acyl-CoA dehydrogenase, long chain (ACADL) in Equus caballus

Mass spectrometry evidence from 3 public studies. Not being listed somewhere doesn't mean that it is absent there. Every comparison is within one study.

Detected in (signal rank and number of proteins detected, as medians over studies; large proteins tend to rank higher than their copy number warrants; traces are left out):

* left atrium | #680 of 3100 (3 studies, 550 to 1200)
* right atrium | #910 of 3900 (2 studies, 640 to 1200)
* left ventricle | #1000 of 3600 (2 studies, 670 to 1400)
* right ventricle | #1200 of 4600 (1 study)